**HASPIN (Serine/threonine-protein kinase haspin), Homo sapiens**

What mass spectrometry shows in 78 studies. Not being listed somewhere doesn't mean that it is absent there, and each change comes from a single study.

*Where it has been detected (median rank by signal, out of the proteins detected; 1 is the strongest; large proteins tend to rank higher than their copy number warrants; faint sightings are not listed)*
- HEK293T cells (Homo sapiens with Severe acute respiratory syndrome coronavirus 2); no. 2100 of 5200 (1 study)
- blastocyst; no. 2800 of 5800 (1 study)
- HaCaT cells; no. 3400 of 6600 (1 study)
- HaCaT cells (Homo sapiens with Human alphaherpesvirus 1); no. 3400 of 6600 (1 study)
- HEK293T cells; no. 3700 of 7600 (7 studies, 840 to 6600)
- T-ALL cells; no. 3900 of 7500 (1 study)
- iPSC-derived cardiomyocytes; no. 4500 of 8600 (2 studies, 2800 to 6300)
- SEM cells; no. 4500 of 8100 (1 study)
- SCaBER cells; no. 3700 of 5400 (1 study)
- D283 Med cells; no. 5000 of 9600 (1 study)
- HAP1 cells; no. 4500 of 7100 (3 studies, 3100 to 6400)
- OCI-Ly1 cells; no. 4800 of 7900 (1 study)
- MCF-7 cells; no. 4600 of 7200 (2 studies, 4400 to 4800)
- CD4+ T cells; no. 4800 of 7700 (2 studies, 4600 to 5000)
- HMC3 cells; no. 4900 of 8100 (2 studies, 4500 to 5400)
- MEL202 R625G-DEG cells; no. 4900 of 7900 (1 study)
- RC-K8 cells; no. 4900 of 7800 (1 study)
- embryoid bodies; no. 5500 of 9500 (1 study)
- HEK293 cells; no. 5500 of 9300 (2 studies, 4900 to 6100)
- SW480 cells; no. 5300 of 8500 (1 study)
- HCT116 cells; no. 5400 of 8700 (2 studies, 4200 to 6700)
- induced pluripotent stem cells; no. 5500 of 8800 (4 studies, 3200 to 6500)
- NALM-6 cells; no. 5300 of 8100 (1 study)
- U2OS cells; no. 5000 of 7300 (2 studies, 4700 to 5400)
- MM.1S cells; no. 5400 of 8300 (1 study)
- KYSE-270 cells; no. 5600 of 8300 (1 study)
- Huh7 cells; no. 6600 of 11000 (1 study)
- NCI-H660 cells; no. 6300 of 9500 (1 study)
- LNCaP cells; no. 6100 of 8800 (1 study)
- MDA-MB-468 cells; no. 7100 of 11000 (1 study)
- 1321N1 cells; no. 7100 of 11000 (1 study)
- SK-MEL-28 cells; no. 7100 of 11000 (1 study)
- Merkel cell carcinoma xenograft tumor (Homo sapiens with Mus musculus); no. 7400 of 11000 (1 study)

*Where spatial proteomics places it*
- nucleus; NCI-H1975 cells
- nucleolus; HEK293 cells

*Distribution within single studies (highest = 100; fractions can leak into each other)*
- BT-20 cells 100, SUM149PT cells 97, HCC1143 cells 93, CAL-51 cells 88, down to HCC1419 cells 54
- fractions of neural stem cells: nucleus 100, whole 42, cytosol 30

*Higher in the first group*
- human A375 melanoma cells; CR-1-31-B (10 nM, 36 h) vs DMSO: 1.8x (n=4)
- BRAF-inhibitor-resistant human A375R melanoma cells selected with PLX4032; CR-1-31-B (10 nM, 36 h) vs DMSO: 2.1x (n=4)
- primary B cells isolated from human peripheral blood and cultured; EBV infection (2 days) vs uninfected: 1.8x (n=3)
- primary B cells isolated from human peripheral blood and cultured; EBV infection (4 days) vs uninfected: 4.7x (n=3)
- primary B cells isolated from human peripheral blood and cultured; EBV infection (7 days) vs uninfected: 4.1x (n=3)
- primary B cells isolated from human peripheral blood and cultured; EBV infection (14 days) vs uninfected: 3.4x (n=3)
- primary B cells isolated from human peripheral blood and cultured; EBV infection (28 days) vs uninfected: 3.7x (n=3)
- crude chromatin fraction of human HEK293 cells; heat shock vs control: 1.6x (n=3)
- human HMC3 microglial cells; narciclasine (24 h) vs DMSO: 1.8x (n=3)
- human hTERT-RPE-1 cells synchronised with palbociclib; 6 h (S phase) vs 0 h after release from palbociclib arrest: 1.4x (n=2)
- human hTERT-RPE-1 cells synchronised with palbociclib; 10 h (G2) vs 0 h after release from palbociclib arrest: 1.6x (n=2)
- human hTERT-RPE-1 cells synchronised with palbociclib; 15 h (M/early G1) vs 0 h after release from palbociclib arrest: 1.7x (n=2)
- early-stage non-small cell lung cancer tumours; squamous cell carcinoma vs adenocarcinoma: 1.8x (n=32)
- early-stage non-small cell lung cancer tumours; large cell carcinoma vs adenocarcinoma: 1.6x (n=22)
- early-stage non-small cell lung cancer tumours; large cell neuroendocrine carcinoma vs adenocarcinoma: 2.1x (n=10)
- human PaTu-8988T pancreatic cancer cells; 5 uM brequinar (24 h) vs DMSO: 1.5x (n=3)

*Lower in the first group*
- human A375 melanoma cells; riboflavin-deficient vs 1 µM riboflavin medium, 144 h: 1.5x (n=5)
- human A431 epidermoid carcinoma cells; gefitinib (48 h) vs untreated, both with BCL6 siRNA: 1.3x (n=3)
- embryoid bodies differentiated from human HS980 embryonic stem cells vs human HS980 embryonic stem cells; embryoid body differentiation vs undifferentiated stem cells: 1.3x (n=3)
- human HCC827 lung adenocarcinoma cells; gefitinib-resistant HCC827/GR vs parental HCC827: quantified only in HCC827 parental (n=3)
- human HCT116 cells with auxin-inducible degron-tagged UPF1; auxin-induced UPF1 depletion (24 h) vs DMSO: 2x (n=4)
- human HEK293T cells; miR-34a vs negative control siRNA: 1.3x (n=5)
- human HEK293T cells; cysteine-free medium vs complete medium (24 h): 1.9x (n=4)
- human HT29 colorectal cancer cells; PHD2 and GSTP1 double knockout vs control: 2x (n=3)
- NP-40-insoluble fraction of human IMR90 lung fibroblasts; replicative senescent vs proliferative: quantified only in Proliferative (n=4)
- NP-40-insoluble fraction of human IMR90 lung fibroblasts; replicative senescent vs proliferative, both ATP-supplemented: quantified only in Proliferative ATP (n=4)
- proliferative early-passage human IMR90 lung fibroblasts; DMAG-17 (3 days) vs untreated: quantified only in untreated (n=3)
- H9 human embryonic stem cells differentiating into induced neurons by NGN2 induction; day 4 vs day 0 of neuronal differentiation: 1.4x (n=2)
- H9 human embryonic stem cells differentiating into induced neurons by NGN2 induction; day 6 vs day 0 of neuronal differentiation: 1.3x (n=2)
- H9 human embryonic stem cells differentiating into induced neurons by NGN2 induction; day 8 vs day 0 of neuronal differentiation: 1.6x (n=2)
- H9 human embryonic stem cells differentiating into induced neurons by NGN2 induction; day 10 vs day 0 of neuronal differentiation: 1.6x (n=2)
- H9 human embryonic stem cells differentiating into induced neurons by NGN2 induction; day 12 vs day 0 of neuronal differentiation: 1.7x (n=2)
- human iPSC-derived cells carrying doxycycline-inducible NGN2, cultured feeder-free; day 7 of neuronal induction vs undifferentiated iPSCs: quantified only in iPSC (n=3)
- human iPSC-derived cells carrying doxycycline-inducible NGN2, cultured feeder-free; day 14 of neuronal induction vs undifferentiated iPSCs: quantified only in iPSC (n=3)
- human iPSC-derived cardiomyocytes; day 60 vs day 5 of maturation, wild type: 11x (n=3)
- human iPSC-derived cardiomyocytes; day 60 vs day 5 of maturation, cTnC D65A mutant: 5.3x (n=3)
- human Ff-I01 iPSCs differentiated into hepatocyte-like cells in 2D culture; day 11 of differentiation vs day 0 iPSCs: 1.6x (n=3)
- human Ff-I01 iPSCs differentiated into hepatocyte-like cells in 2D culture; day 13 of differentiation vs day 0 iPSCs: 4x (n=3)
- human Ff-I01 iPSCs differentiated into hepatocyte-like cells in 2D culture; day 17 of differentiation vs day 0 iPSCs: 7.2x (n=2)
- human Ff-I01 iPSCs differentiated into hepatocyte-like cells in 2D culture; day 21 of differentiation vs day 0 iPSCs: 7.9x (n=3)
- human LNCaP cells; compound T (48 h) vs DMSO: 1.6x (n=3)
- human MDA-MB-231 breast cancer cells; palbociclib (7 days) vs DMSO, in serum-containing medium: 4.4x (n=2)
- human MDA-MB-231 breast cancer cells; palbociclib (7 days) vs DMSO, serum-free medium for the last 24 h: 3.1x (n=3)
- human OMM2.5 uveal melanoma cells expressing Cas9 with a doxycycline-inducible CDS2 sgRNA; doxycycline-induced CDS2 knockout vs DMSO vehicle: 2x (n=3)
- human PANC-1 pancreatic cancer cells; PRLX-93936 (500 nM, 10 h) vs DMSO: 1.5x (n=3)
- human PANC-1 pancreatic cancer cells; RMC-7977 (24 h) vs DMSO: 2x (n=3)
- human PANC-1 pancreatic cancer cells; RMC-7977 (168 h) vs DMSO: 2.5x (n=3)
- human PaTu-8902 pancreatic cancer cells; 500 nM brequinar (7 days) vs DMSO: 1.3x (n=3)
- human PaTu-8902 pancreatic cancer cells; 5 uM brequinar (7 days) vs DMSO: 1.7x (n=3)
- human PC3 cells; compound T (48 h) vs DMSO: 1.9x (n=3)

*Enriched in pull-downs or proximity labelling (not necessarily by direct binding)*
- anti-FLAG pull-downs from human DU145 cells; SpCas9-Flag pull-down vs negative control pull-down: 2.4x (n=3)
- His6-tagged bait pull-downs on m-IMAC columns from human MCF-7 cell lysate; His6-Max pull-down vs His6-GFP control pull-down: 3.2x (n=3, technical repeats)
- human NCI-H69 small cell lung cancer cells; EZH2 ProtA-TurboID vs IgG control, after DMSO: 2.2x (n=3)
- streptavidin pull-downs of biotinylated proteins from human RKO cells expressing TurboID-TRIM52 vs streptavidin pull-downs of biotinylated proteins from human RKO cells expressing TurboID-EGFP; TurboID-TRIM52 pull-down vs TurboID-EGFP pull-down, both with epoxomicin: 9.6x (n=3)

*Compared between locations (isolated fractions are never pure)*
- human HEK293T cells expressing cleavable epitope-tagged SEC61b; microsomes vs cell lysate: 2.5x higher (n=3)
- human neural stem cells; nucleus vs whole cell input: 2.1x higher (n=4)
- human neural stem cells; nucleus vs cytosol: 3.2x higher (n=4)

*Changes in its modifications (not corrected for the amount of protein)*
- S147 phosphorylation (Q8TF76): human D425 medulloblastoma cells; Prostetin (250 nM, 1 h) vs DMSO, both stimulated with bFGF: 8.7x lower (n=3)
- S147 phosphorylation (Q8TF76): human retinal pigment epithelial cells; USP7 inhibitor (2 h) vs untreated: 1.4x lower (n=3)
- S147 phosphorylation (Q8TF76): human retinal pigment epithelial cells; USP7 inhibitor (4 h) vs untreated: 1.8x lower (n=2)
- S147 phosphorylation (Q8TF76): human retinal pigment epithelial cells; okadaic acid vs untreated: 1.6x lower (n=3)
- S147 phosphorylation (Q8TF76): human RPE1 epithelial cells; DYRK1B-SFB overexpression (doxycycline, 36 h) vs DYRK1B control line: 3.8x higher (n=2)
- S147 phosphorylation (Q8TF76): human RPE-1 retinal pigment epithelial cells; DYRK1A(WT)-SFB overexpression vs parental: 2.8x lower (n=4)
- S147 phosphorylation (Q8TF76): human RPE-1 retinal pigment epithelial cells; kinase-dead DYRK1A(K188R)-SFB vs wild-type DYRK1A-SFB overexpression: 2.6x higher (n=4)
- S147 phosphorylation (Q8TF76): human SW-480 colorectal adenocarcinoma cells; LB-100 (4 µM, 12 h) vs untreated: 1.6x lower (n=4)
- S147 phosphorylation (Q8TF76): human SW837 colorectal cancer cells; MRTX1257 (24 h) vs DMSO: 1.3x lower (n=4)
- S220 phosphorylation (Q8TF76): human OVCAR5 ovarian cancer cells; cisplatin for 24 h vs untreated, V5 control cells: quantified only in V5 cisplatin 24h (n=4)
- S220 phosphorylation (Q8TF76): human pancreatic ductal adenocarcinoma cells; copanlisib plus subasumstat (24 h) vs vehicle control (24 h): 2x lower (n=3)
- T112 phosphorylation (Q8TF76): human DLD-1 cells; 10% serum (10 min) vs untreated: 3.1x lower (n=4)
- T97 phosphorylation (Q8TF76): human BL-2 Burkitt lymphoma cells; 30 min anti-IgM stimulation vs unstimulated, both with DMSO solvent: 1.7x lower (n=2)
- T97 phosphorylation (Q8TF76): human PANC-1 pancreatic carcinoma cells; vvDD-IL2 vaccinia virus infection vs mock: 1.5x lower (n=4)